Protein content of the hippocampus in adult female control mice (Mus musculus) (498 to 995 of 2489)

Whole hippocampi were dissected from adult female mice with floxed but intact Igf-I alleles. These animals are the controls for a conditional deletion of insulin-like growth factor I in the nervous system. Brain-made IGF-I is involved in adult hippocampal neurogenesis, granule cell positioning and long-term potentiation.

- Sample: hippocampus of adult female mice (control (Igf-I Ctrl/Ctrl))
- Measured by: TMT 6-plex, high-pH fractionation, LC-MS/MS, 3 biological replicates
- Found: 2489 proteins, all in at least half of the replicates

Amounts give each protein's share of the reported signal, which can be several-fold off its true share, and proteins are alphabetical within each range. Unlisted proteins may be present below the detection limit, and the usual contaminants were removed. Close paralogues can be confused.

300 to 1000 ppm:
- Actn4 (Alpha-actinin-4)
- Adk (Adenosine kinase)
- Adprh (ADP-ribosylhydrolase ARH1)
- Aldh7a1 (Alpha-aminoadipic semialdehyde dehydrogenase)
- Apoe (Apolipoprotein E)
- Arfgap1 (ADP-ribosylation factor GTPase-activating protein 1)
- Arpc5l (Actin-related protein 2/3 complex subunit 5-like protein)
- Atp1b2 (Sodium/potassium-transporting ATPase subunit beta-2)
- Atp6v1f (V-type proton ATPase subunit F)
- Brox (BRO1 domain-containing protein BROX)
- Camk1d (Calcium/calmodulin-dependent protein kinase type 1D)
- Cndp2 (Cytosolic non-specific dipeptidase)
- Cox6c (Cytochrome c oxidase subunit 6C)
- Cox7c (Cytochrome c oxidase subunit 7C, mitochondrial)
- Dars1 (Aspartate--tRNA ligase, cytoplasmic)
- Dctn1 (Dynactin subunit 1)
- Ddb1 (DNA damage-binding protein 1)
- Ehd3 (EH domain-containing protein 3)
- Eif4a1 (Eukaryotic initiation factor 4A-I)
- Eif5a (Eukaryotic translation initiation factor 5A-1)
- Erc2 (ERC protein 2)
- Etfb (Electron transfer flavoprotein subunit beta)
- Fahd2a (Oxaloacetate tautomerase Fahd2a, mitochondrial)
- Farsb (Phenylalanine--tRNA ligase beta subunit)
- Get3 (ATPase GET3)
- Grhpr (Glyoxylate reductase/hydroxypyruvate reductase)
- Gria1 (Glutamate receptor 1)
- Hapln4 (Hyaluronan and proteoglycan link protein 4)
- Hebp1 (Heme-binding protein 1)
- Hmgb1 (High mobility group protein B1)
- Hnrnpa1 (Heterogeneous nuclear ribonucleoprotein A1)
- Hnrnph1 (Heterogeneous nuclear ribonucleoprotein H)
- Iars1 (Isoleucine--tRNA ligase, cytoplasmic)
- Igsf8 (Immunoglobulin superfamily member 8)
- Impa1 (Inositol monophosphatase 1)
- Itpka (Inositol-trisphosphate 3-kinase A)
- Mt3 (Metallothionein-3)
- Mtco2 (Cytochrome c oxidase subunit 2)
- Myl6 (Myosin light polypeptide 6)
- Ndufa9 (NADH dehydrogenase [ubiquinone] 1 alpha subcomplex subunit 9, mitochondrial)
- Ndufs3 (NADH dehydrogenase [ubiquinone] iron-sulfur protein 3, mitochondrial)
- Npm1 (Nucleophosmin)
- Ogdhl (2-oxoglutarate dehydrogenase-like, mitochondrial)
- Ogt (UDP-N-acetylglucosamine--peptide N-acetylglucosaminyltransferase 110 kDa subunit)
- Omg (Oligodendrocyte-myelin glycoprotein)
- P4hb (Protein disulfide-isomerase)
- Pabpc1 (Polyadenylate-binding protein 1)
- Pc (Pyruvate carboxylase, mitochondrial)
- Pcsk1n (ProSAAS)
- Pdcd6ip (Programmed cell death 6-interacting protein)
- Pgd (6-phosphogluconate dehydrogenase, decarboxylating)
- Pip4k2b (Phosphatidylinositol 5-phosphate 4-kinase type-2 beta)
- Ppa1 (Inorganic pyrophosphatase)
- Ppp5c (Serine/threonine-protein phosphatase 5)
- Prkcb (Protein kinase C beta type)
- Prkce (Protein kinase C epsilon type)
- Psma1 (Proteasome subunit alpha type-1)
- Ptges3 (Prostaglandin E synthase 3)
- Ptpa (Serine/threonine-protein phosphatase 2A activator)
- Qdpr (Dihydropteridine reductase)
- Rab7a (Ras-related protein Rab-7a)
- Rap1gap (Rap1 GTPase-activating protein 1)
- Rplp0 (Large ribosomal subunit protein uL10)
- Rps19 (Small ribosomal subunit protein eS19)
- Septin9 (Septin-9)
- Sirpa (Tyrosine-protein phosphatase non-receptor type substrate 1)
- Tf (Serotransferrin)
- Tmsb4x (Thymosin beta-4)
- Tomm70 (Mitochondrial import receptor subunit TOM70)
- Tubb4a (Tubulin beta-4A chain)
- Ugp2 (UTP--glucose-1-phosphate uridylyltransferase)
- Vat1 (Synaptic vesicle membrane protein VAT-1 homolog)
- Wasf1 (Actin-binding protein WASF1)
- Ywhab (14-3-3 protein beta/alpha)

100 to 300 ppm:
- Aars1 (Alanine--tRNA ligase, cytoplasmic)
- Abi1 (Abl interactor 1)
- Ablim2 (Actin-binding LIM protein 2)
- Abr (Active breakpoint cluster region-related protein)
- Acaa2 (3-ketoacyl-CoA thiolase, mitochondrial)
- Acadl (Long-chain specific acyl-CoA dehydrogenase, mitochondrial)
- Acadvl (Very long-chain specific acyl-CoA dehydrogenase, mitochondrial)
- Aco1 (Cytoplasmic aconitate hydratase)
- Acot13 (Acyl-coenzyme A thioesterase 13)
- Acot2 (Acyl-coenzyme A thioesterase 2, mitochondrial)
- Acot9/Acot10 (Acyl-coenzyme A thioesterase 9, mitochondrial)
- Acp1 (Low molecular weight phosphotyrosine protein phosphatase)
- Acsbg1 (Long-chain-fatty-acid--CoA ligase ACSBG1)
- Acsl6 (Long-chain-fatty-acid--CoA ligase 6)
- Acyp1 (Acylphosphatase-1)
- Adam22 (Disintegrin and metalloproteinase domain-containing protein 22)
- Adam23 (Disintegrin and metalloproteinase domain-containing protein 23)
- Add3 (Gamma-adducin)
- Agap2 (Arf-GAP with GTPase, ANK repeat and PH domain-containing protein 2)
- Ahsa1 (Activator of 90 kDa heat shock protein ATPase homolog 1)
- Ak3 (GTP:AMP phosphotransferase AK3, mitochondrial)
- Ak4 (Adenylate kinase 4, mitochondrial)
- Ak5 (Adenylate kinase isoenzyme 5)
- Akap5 (A-kinase anchor protein 5)
- Ank3 (Ankyrin-3)
- Anxa11 (Annexin A11)
- Anxa7 (Annexin A7)
- Ap1g1 (AP-1 complex subunit gamma-1)
- Ap3d1 (AP-3 complex subunit delta-1)
- Ap3m2 (AP-3 complex subunit mu-2)
- App (Amyloid-beta precursor protein)
- Arhgap1 (Rho GTPase-activating protein 1)
- Atic (Bifunctional purine biosynthesis protein ATIC)
- Atl1 (Atlastin-1)
- Atox1 (Copper transport protein ATOX1)
- Atp1b3 (Sodium/potassium-transporting ATPase subunit beta-3)
- Atp2a2 (Sarcoplasmic/endoplasmic reticulum calcium ATPase 2)
- Atp2b4 (Plasma membrane calcium-transporting ATPase 4)
- Atp5pb (ATP synthase peripheral stalk subunit b, mitochondrial)
- Atp6v1d (V-type proton ATPase subunit D)
- Atp8a1 (Phospholipid-transporting ATPase IA)
- Atxn10 (Ataxin-10)
- Bcas1 (Breast carcinoma-amplified sequence 1 homolog)
- Bcat1 (Branched-chain-amino-acid aminotransferase, cytosolic)
- Blmh (Bleomycin hydrolase)
- Bphl (Serine hydrolase BPHL)
- Brk1 (Protein BRICK1)
- Bsg (Basigin)
- C1qbp (Complement component 1 Q subcomponent-binding protein, mitochondrial)
- Cab39 (Calcium-binding protein 39)
- Cacnb4 (Voltage-dependent L-type calcium channel subunit beta-4)
- Calb1 (Calbindin)
- Camk2g (Calcium/calmodulin-dependent protein kinase type II subunit gamma)
- Canx (Calnexin)
- Cask (Peripheral plasma membrane protein CASK)
- Caskin1 (Caskin-1)
- Cbr3 (Carbonyl reductase [NADPH] 3)
- Cd47 (Leukocyte surface antigen CD47)
- Cdc37 (Hsp90 co-chaperone Cdc37)
- Cdk5 (Cyclin-dependent kinase 5)
- Celf2 (CUGBP Elav-like family member 2)
- Cfl2 (Cofilin-2)
- Chchd3 (MICOS complex subunit Mic19)
- Chmp4b (Charged multivesicular body protein 4b)
- Clasp2 (CLIP-associating protein 2)
- Cldn11 (Claudin-11)
- Clec16a (Protein CLEC16A)
- Clip1 (CAP-Gly domain-containing linker protein 1)
- Cmpk1 (UMP-CMP kinase)
- Cntnap1 (Contactin-associated protein 1)
- Cops2 (COP9 signalosome complex subunit 2)
- Cops5 (COP9 signalosome complex subunit 5)
- Cops6 (COP9 signalosome complex subunit 6)
- Coq6 (Ubiquinone biosynthesis monooxygenase COQ6, mitochondrial)
- Coro2b (Coronin-2B)
- Cplx1 (Complexin-1)
- Crip2 (Cysteine-rich protein 2)
- Crk (Adapter molecule crk)
- Crkl (Crk-like protein)
- Cryab (Alpha-crystallin B chain)
- Csde1 (Cold shock domain-containing protein E1)
- Cse1l (Exportin-2)
- Csnk2b (Casein kinase II subunit beta)
- Csrp1 (Cysteine and glycine-rich protein 1)
- Cst3 (Cystatin-C)
- Ctnna2 (Catenin alpha-2)
- Cyb5a (Cytochrome b5)
- Cyc1 (Cytochrome c1, heme protein, mitochondrial)
- Cyrib (CYFIP-related Rac1 interactor B)
- Dbnl (Drebrin-like protein)
- Dctn3 (Dynactin subunit 3)
- Ddt (D-dopachrome decarboxylase)
- Ddx1 (ATP-dependent RNA helicase DDX1)
- Ddx39b/Ddx39a (Spliceosome RNA helicase Ddx39b)
- Ddx3x/D1Pas1/Ddx3y (ATP-dependent RNA helicase DDX3X)
- Decr1 (2,4-dienoyl-CoA reductase [(3E)-enoyl-CoA-producing], mitochondrial)
- Dgkg (Diacylglycerol kinase gamma)
- Dlg2 (Disks large homolog 2)
- Dlg3 (Disks large homolog 3)
- Dlgap1 (Disks large-associated protein 1)
- Dlgap3 (Disks large-associated protein 3)
- Dmtn (Dematin)
- Dnaja1 (DnaJ homolog subfamily A member 1)
- Dnaja2 (DnaJ homolog subfamily A member 2)
- Dpysl3 (Dihydropyrimidinase-related protein 3)
- Dpysl4 (Dihydropyrimidinase-related protein 4)
- Dync1i1 (Cytoplasmic dynein 1 intermediate chain 1)
- Dynlrb1 (Dynein light chain roadblock-type 1)
- Eef1d (Elongation factor 1-delta)
- Eif2s1 (Eukaryotic translation initiation factor 2 subunit 1)
- Eif3a (Eukaryotic translation initiation factor 3 subunit A)
- Eif4b (Eukaryotic translation initiation factor 4B)
- Eif4h (Eukaryotic translation initiation factor 4H)
- Eif5 (Eukaryotic translation initiation factor 5)
- Eloc (Elongin-C)
- Epdr1 (Mammalian ependymin-related protein 1)
- Epha4 (Ephrin type-A receptor 4)
- Epn1 (Epsin-1)
- Ermn (Ermin)
- Etfdh (Electron transfer flavoprotein-ubiquinone oxidoreductase, mitochondrial)
- Fabp3 (Fatty acid-binding protein, heart)
- Fabp5 (Fatty acid-binding protein 5)
- Fahd1 (Oxaloacetate tautomerase FAHD1, mitochondrial)
- Farsa (Phenylalanine--tRNA ligase alpha subunit)
- Fbxl16 (F-box/LRR-repeat protein 16)
- Fbxo41 (F-box only protein 41)
- Fgf12/Fgf14 (Fibroblast growth factor 12)
- Fkbp1a (Peptidyl-prolyl cis-trans isomerase FKBP1A)
- Fkbp2 (Peptidyl-prolyl cis-trans isomerase FKBP2)
- Fkbp4 (Peptidyl-prolyl cis-trans isomerase FKBP4)
- Flot2 (Flotillin-2)
- Gabarapl2 (Gamma-aminobutyric acid receptor-associated protein-like 2)
- Gabra1 (Gamma-aminobutyric acid receptor subunit alpha-1)
- Gad1 (Glutamate decarboxylase 1)
- Gad2 (Glutamate decarboxylase 2)
- Ganab (Neutral alpha-glucosidase AB)
- Gars1 (Glycine--tRNA ligase)
- Git1 (ARF GTPase-activating protein GIT1)
- Gja1 (Gap junction alpha-1 protein)
- Gk (Glycerol kinase)
- Gltp (Glycolipid transfer protein)
- Gmps (GMP synthase [glutamine-hydrolyzing])
- Gnai1 (Guanine nucleotide-binding protein G(i) subunit alpha-1)
- Gnas (Guanine nucleotide-binding protein G(s) subunit alpha isoforms short)
- Gnaz (Guanine nucleotide-binding protein G(z) subunit alpha)
- Gnb5 (Guanine nucleotide-binding protein subunit beta-5)
- Gng2 (Guanine nucleotide-binding protein G(I)/G(S)/G(O) subunit gamma-2)
- Gng3 (Guanine nucleotide-binding protein G(I)/G(S)/G(O) subunit gamma-3)
- Gphn (Gephyrin)
- Grin1 (Glutamate receptor ionotropic, NMDA 1)
- Grin2b (Glutamate receptor ionotropic, NMDA 2B)
- Grm5 (Metabotropic glutamate receptor 5)
- Gsr (Glutathione reductase, mitochondrial)
- Gss (Glutathione synthetase)
- Gsto1 (Glutathione S-transferase omega-1)
- Hadh (Hydroxyacyl-coenzyme A dehydrogenase, mitochondrial)
- Hadhb (Trifunctional enzyme subunit beta, mitochondrial)
- Hdhd2 (Haloacid dehalogenase-like hydrolase domain-containing protein 2)
- Hepacam (Hepatic and glial cell adhesion molecule)
- Hnrnpab (Heterogeneous nuclear ribonucleoprotein A/B)
- Hnrnpc (Heterogeneous nuclear ribonucleoproteins C1/C2)
- Hnrnpdl (Heterogeneous nuclear ribonucleoprotein D-like)
- Hnrnpl (Heterogeneous nuclear ribonucleoprotein L)
- Hnrnpm (Heterogeneous nuclear ribonucleoprotein M)
- Hnrnpr (Heterogeneous nuclear ribonucleoprotein Q)
- Hnrnpul2 (Heterogeneous nuclear ribonucleoprotein U-like protein 2)
- Homer1 (Homer protein homolog 1)
- Hpcal4 (Hippocalcin-like protein 4)
- Hprt1 (Hypoxanthine-guanine phosphoribosyltransferase)
- Hras (GTPase HRas)
- Hsd17b10 (3-hydroxyacyl-CoA dehydrogenase type-2)
- Hspa1a/Hspa1b (Heat shock 70 kDa protein 1A)
- Hspa2 (Heat shock-related 70 kDa protein 2)
- Iars2 (Isoleucine--tRNA ligase, mitochondrial)
- Idh1 (Isocitrate dehydrogenase [NADP] cytoplasmic)
- Ilf2 (Interleukin enhancer-binding factor 2)
- Ipo5 (Importin-5)
- Iqsec1 (IQ motif and SEC7 domain-containing protein 1)
- Itpa (Inosine triphosphate pyrophosphatase)
- Ivd (Isovaleryl-CoA dehydrogenase, mitochondrial)
- Kbtbd11 (Kelch repeat and BTB domain-containing protein 11)
- Kcnab2 (Voltage-gated potassium channel subunit beta-2)
- Kgd4 (Alpha-ketoglutarate dehydrogenase component 4)
- Khsrp (Far upstream element-binding protein 2)
- Kif1a (Kinesin-like protein KIF1A)
- Kif2a (Kinesin-like protein KIF2A)
- Kif5c (Kinesin heavy chain isoform 5C)
- Kpna3 (Importin subunit alpha-4)
- L1cam (Neural cell adhesion molecule L1)
- Lasp1 (LIM and SH3 domain protein 1)
- Lmnb1 (Lamin-B1)
- Lmnb2 (Lamin-B2)
- Lrp1 (Prolow-density lipoprotein receptor-related protein 1)
- Lrpprc (Leucine-rich PPR motif-containing protein, mitochondrial)
- Lrrc7 (Leucine-rich repeat-containing protein 7)
- Lsamp (Limbic system-associated membrane protein)
- Lta4h (Leukotriene A-4 hydrolase)
- Lxn (Latexin)
- Ly6h (Lymphocyte antigen 6H)
- Macf1 (Microtubule-actin cross-linking factor 1, isoforms 1/2/3/4)
- Madd (MAP kinase-activating death domain protein)
- Map2k4 (Dual specificity mitogen-activated protein kinase kinase 4)
- Mapk10/Mapk9 (Mitogen-activated protein kinase 10)
- Mapk3 (Mitogen-activated protein kinase 3)
- Mapre1 (Microtubule-associated protein RP/EB family member 1)
- Mapre2 (Microtubule-associated protein RP/EB family member 2)
- Me1 (NADP-dependent malic enzyme)
- Me3 (NADP-dependent malic enzyme, mitochondrial)
- Mfn2 (Mitofusin-2)
- Mobp (Myelin-associated oligodendrocyte basic protein)
- Mtch2 (Mitochondrial carrier homolog 2)
- Mthfd1 (C-1-tetrahydrofolate synthase, cytoplasmic)
- Mtx2 (Metaxin-2)
- Myh9 (Myosin-9)
- Nap1l1 (Nucleosome assembly protein 1-like 1)
- Nap1l4 (Nucleosome assembly protein 1-like 4)
- Nars1 (Asparagine--tRNA ligase, cytoplasmic)
- Naxd (ATP-dependent (S)-NAD(P)H-hydrate dehydratase)
- Naxe (NAD(P)H-hydrate epimerase)
- Nbea (Neurobeachin)
- Ncald (Neurocalcin-delta)
- Ndrg3 (Protein NDRG3)
- Ndufa12 (NADH dehydrogenase [ubiquinone] 1 alpha subcomplex subunit 12)
- Ndufa6 (NADH dehydrogenase [ubiquinone] 1 alpha subcomplex subunit 6)
- Ndufa7 (NADH dehydrogenase [ubiquinone] 1 alpha subcomplex subunit 7)
- Ndufb3 (NADH dehydrogenase [ubiquinone] 1 beta subcomplex subunit 3)
- Ndufb4 (NADH dehydrogenase [ubiquinone] 1 beta subcomplex subunit 4)
- Ndufb5 (NADH dehydrogenase [ubiquinone] 1 beta subcomplex subunit 5, mitochondrial)
- Ndufs4 (NADH dehydrogenase [ubiquinone] iron-sulfur protein 4, mitochondrial)
- Ndufs6 (NADH dehydrogenase [ubiquinone] iron-sulfur protein 6, mitochondrial)
- Ndufs7 (NADH dehydrogenase [ubiquinone] iron-sulfur protein 7, mitochondrial)
- Ndufs8 (NADH dehydrogenase [ubiquinone] iron-sulfur protein 8, mitochondrial)
- Ndufv2 (NADH dehydrogenase [ubiquinone] flavoprotein 2, mitochondrial)
- Nebl (LIM zinc-binding domain-containing Nebulette)
- Negr1 (Neuronal growth regulator 1)
- Nipsnap3b (Protein NipSnap homolog 3B)
- Nlgn2 (Neuroligin-2)
- Nme1 (Nucleoside diphosphate kinase A)
- Nptx1 (Neuronal pentraxin-1)
- Nrxn1 (Neurexin-1)
- Nsfl1c (NSFL1 cofactor p47)
- Nt5c (5'(3')-deoxyribonucleotidase, cytosolic type)
- Nt5dc3 (5'-nucleotidase domain-containing protein 3)
- Nudc (Nuclear migration protein nudC)
- Nudt3 (Diphosphoinositol polyphosphate phosphohydrolase 1)
- Opa3 (Optic atrophy 3 protein homolog)
- Osbpl1a (Oxysterol-binding protein-related protein 1)
- Pafah1b2 (Platelet-activating factor acetylhydrolase IB subunit alpha2)
- Pak3 (Serine/threonine-protein kinase PAK 3)
- Pals2 (Protein PALS2)
- Pcdh1 (Protocadherin 1)
- Pck2 (Phosphoenolpyruvate carboxykinase [GTP], mitochondrial)
- Pcp4 (Calmodulin regulator protein PCP4)
- Pdap1 (28 kDa heat- and acid-stable phosphoprotein)
- Pde2a (cGMP-dependent 3',5'-cyclic phosphodiesterase)
- Pdhx (Pyruvate dehydrogenase protein X component, mitochondrial)
- Pdk3 ([Pyruvate dehydrogenase (acetyl-transferring)] kinase isozyme 3, mitochondrial)
- Pdxp (Chronophin)
- Pgls (6-phosphogluconolactonase)
- Pgrmc1 (Membrane-associated progesterone receptor component 1)
- Phpt1 (14 kDa phosphohistidine phosphatase)
- Pip5k1c (Phosphatidylinositol 4-phosphate 5-kinase type-1 gamma)
- Pls3 (Plastin-3)
- Plxna4 (Plexin-A4)
- Ppa2 (Inorganic pyrophosphatase 2, mitochondrial)
- Ppib (Peptidyl-prolyl cis-trans isomerase B)
- Ppm1e (Protein phosphatase 1E)
- Ppme1 (Protein phosphatase methylesterase 1)
- Ppp1r9b (Neurabin-2)
- Ppp2r2a (Serine/threonine-protein phosphatase 2A 55 kDa regulatory subunit B alpha isoform)
- Ppp3cb (Serine/threonine-protein phosphatase 2B catalytic subunit beta isoform)
- Ppp6c (Serine/threonine-protein phosphatase 6 catalytic subunit)
- Prdx3 (Thioredoxin-dependent peroxide reductase, mitochondrial)
- Prep (Prolyl endopeptidase)
- Prepl (Prolyl endopeptidase-like)
- Prkaca (cAMP-dependent protein kinase catalytic subunit alpha)
- Prkar1a (cAMP-dependent protein kinase type I-alpha regulatory subunit)
- Prkar2a (cAMP-dependent protein kinase type II-alpha regulatory subunit)
- Prkar2b (cAMP-dependent protein kinase type II-beta regulatory subunit)
- Prnp (Major prion protein)
- Prps1 (Ribose-phosphate pyrophosphokinase 1)
- Prpsap2 (Phosphoribosyl pyrophosphate synthase-associated protein 2)
- Prrt2 (Proline-rich transmembrane protein 2)
- Prxl2b (Prostamide/prostaglandin F synthase)
- Psma3 (Proteasome subunit alpha type-3)
- Psma4 (Proteasome subunit alpha type-4)
- Psma6 (Proteasome subunit alpha type-6)
- Psma7 (Proteasome subunit alpha type-7)
- Psmb1 (Proteasome subunit beta type-1)
- Psmb2 (Proteasome subunit beta type-2)
- Psmb5 (Proteasome subunit beta type-5)
- Psmb6 (Proteasome subunit beta type-6)
- Psmb7 (Proteasome subunit beta type-7)
- Psmc2 (26S proteasome regulatory subunit 7)
- Psmc4 (26S proteasome regulatory subunit 6B)
- Psmc5 (26S proteasome regulatory subunit 8)
- Psmd11 (26S proteasome non-ATPase regulatory subunit 11)
- Psmd12 (26S proteasome non-ATPase regulatory subunit 12)
- Psmd13 (26S proteasome non-ATPase regulatory subunit 13)
- Psmd4 (26S proteasome non-ATPase regulatory subunit 4)
- Psmd8 (26S proteasome non-ATPase regulatory subunit 8)
- Pspc1 (Paraspeckle component 1)
- Ptgr2 (Prostaglandin reductase 2)
- Ptpn11 (Tyrosine-protein phosphatase non-receptor type 11)
- Ptprs (Receptor-type tyrosine-protein phosphatase S)
- Purb (Transcriptional regulator protein Pur-beta)
- Pygm (Glycogen phosphorylase, muscle form)
- Rab11b/Rab11a (Ras-related protein Rab-11B)
- Rab35 (Ras-related protein Rab-35)
- Rab3c (Ras-related protein Rab-3C)
- Rab4b (Ras-related protein Rab-4B)
- Rab5c (Ras-related protein Rab-5C)
- Rabggta (Geranylgeranyl transferase type-2 subunit alpha)
- Rad23b (UV excision repair protein RAD23 homolog B)
- Ranbp1 (Ran-specific GTPase-activating protein)
- Rap1b/Rap1a (Ras-related protein Rap-1b)
- Rap2a (Ras-related protein Rap-2a)
- Rapgef2 (Rap guanine nucleotide exchange factor 2)
- Rasal1 (RasGAP-activating-like protein 1)
- Rbmxl1 (RNA binding motif protein, X-linked-like-1)
- Rgs7 (Regulator of G-protein signaling 7)
- Rheb (GTP-binding protein Rheb)
- Rhoa/Rhoc (Transforming protein RhoA)
- Rida (2-iminobutanoate/2-iminopropanoate deaminase)
- Rnpep (Aminopeptidase B)
- Rock2 (Rho-associated protein kinase 2)
- Rogdi (Protein rogdi homolog)
- Rpl10a (Large ribosomal subunit protein uL1)
- Rpl12 (Large ribosomal subunit protein uL11)
- Rpl13a (Large ribosomal subunit protein uL13)
- Rpl21 (Large ribosomal subunit protein eL21)
- Rpl3 (Large ribosomal subunit protein uL3)
- Rpl31 (Large ribosomal subunit protein eL31)
- Rpl32 (Large ribosomal subunit protein eL32)
- Rpl4 (Large ribosomal subunit protein uL4)
- Rplp2 (Large ribosomal subunit protein P2)
- Rps10 (Small ribosomal subunit protein eS10)
- Rps12 (Small ribosomal subunit protein eS12)
- Rps18 (Small ribosomal subunit protein uS13)
- Rps3a (Small ribosomal subunit protein eS1)
- Rps4x (Small ribosomal subunit protein eS4)
- Rps7 (Small ribosomal subunit protein eS7)
- Rtcb (RNA-splicing ligase RtcB homolog)
- S100a13 (Protein S100-A13)
- Sae1 (SUMO-activating enzyme subunit 1)
- Samhd1 (Deoxynucleoside triphosphate triphosphohydrolase SAMHD1)
- Samm50 (Sorting and assembly machinery component 50 homolog)
- Sars1 (Serine--tRNA ligase, cytoplasmic)
- Scamp1 (Secretory carrier-associated membrane protein 1)
- Scamp5 (Secretory carrier-associated membrane protein 5)
- Scg2 (Secretogranin-2)
- Scn2a (Sodium channel protein type 2 subunit alpha)
- Scp2 (Sterol carrier protein 2)
- Sec31a (Protein transport protein Sec31A)
- Selenbp1/Selenbp2 (Methanethiol oxidase)
- Septin2 (Septin-2)
- Septin4 (Septin-4)
- Septin8 (Septin-8)
- Sfpq (Splicing factor, proline- and glutamine-rich)
- Sfxn5 (Sideroflexin-5)
- Sgip1 (SH3-containing GRB2-like protein 3-interacting protein 1)
- Sgta (Small glutamine-rich tetratricopeptide repeat-containing protein alpha)
- Sh3bgrl2 (SH3 domain-binding glutamic acid-rich-like protein 2)
- Shank2 (SH3 and multiple ankyrin repeat domains protein 2)
- Shisa6 (Protein shisa-6)
- Skp1 (S-phase kinase-associated protein 1)
- Slc1a3 (Excitatory amino acid transporter 1)
- Slc2a3 (Solute carrier family 2, facilitated glucose transporter member 3)
- Slc4a4 (Electrogenic sodium bicarbonate cotransporter 1)
- Slc6a1 (Sodium- and chloride-dependent GABA transporter 1)
- Slc7a8 (Large neutral amino acids transporter small subunit 2)
- Slc8a1 (Sodium/calcium exchanger 1)
- Snap47 (Synaptosomal-associated protein 47)
- Snrpn/Snrpb (Small nuclear ribonucleoprotein-associated protein N)
- Snx12 (Sorting nexin-12)
- Snx3 (Sorting nexin-3)
- Snx6 (Sorting nexin-6)
- Sptb (Spectrin beta chain, erythrocytic)
- Srr (Serine racemase)
- Srsf1 (Serine/arginine-rich splicing factor 1)
- Srsf3 (Serine/arginine-rich splicing factor 3)
- Srsf7 (Serine/arginine-rich splicing factor 7)
- Sst (Somatostatin)
- Stx1a (Syntaxin-1A)
- Syne1 (Nesprin-1)
- Syngr1 (Synaptogyrin-1)
- Syngr3 (Synaptogyrin-3)
- Synpo (Synaptopodin)
- Tardbp (TAR DNA-binding protein 43)
- Tbcb (Tubulin-folding cofactor B)
- Tceal3 (Transcription elongation factor A protein-like 3)
- Thop1 (Thimet oligopeptidase)
- Timm9 (Mitochondrial import inner membrane translocase subunit Tim9)
- Tom1l2 (TOM1-like protein 2)
- Tomm34 (Mitochondrial import receptor subunit TOM34)
- Tpp2 (Tripeptidyl-peptidase 2)
- Tppp3 (Tubulin polymerization-promoting protein family member 3)
- Tprg1l (Tumor protein p63-regulated gene 1-like protein)
- Tpt1 (Translationally-controlled tumor protein)
- Trim2 (Tripartite motif-containing protein 2)
- Trim28 (Transcription intermediary factor 1-beta)
- Tsc22d1 (TSC22 domain family protein 1)
- Tst (Thiosulfate sulfurtransferase)
- Twf2 (Twinfilin-2)
- Txnl1 (Thioredoxin-like protein 1)
- Ube2l3 (Ubiquitin-conjugating enzyme E2 L3)
- Ube2o ((E3-independent) E2 ubiquitin-conjugating enzyme UBE2O)
- Uchl3 (Ubiquitin carboxyl-terminal hydrolase isozyme L3)
- Uggt1 (UDP-glucose:glycoprotein glucosyltransferase 1)
- Uqcrh (Cytochrome b-c1 complex subunit 6, mitochondrial)
- Usp14 (Ubiquitin carboxyl-terminal hydrolase 14)
- Usp8 (Ubiquitin carboxyl-terminal hydrolase 8)
- Usp9x (Ubiquitin carboxyl-terminal hydrolase 9X)
- Vapa (Vesicle-associated membrane protein-associated protein A)
- Vars1 (Valine--tRNA ligase)
- Vat1l (Synaptic vesicle membrane protein VAT-1 homolog-like)
- Vcl (Vinculin)
- Vps29 (Vacuolar protein sorting-associated protein 29)
- Vwa5a (von Willebrand factor A domain-containing protein 5A)
- Wars1 (Tryptophan--tRNA ligase, cytoplasmic)
- Wbp2 (WW domain-binding protein 2)
- Wipf3 (WAS/WASL-interacting protein family member 3)
- Xpnpep1 (Xaa-Pro aminopeptidase 1)
- Yars1 (Tyrosine--tRNA ligase, cytoplasmic)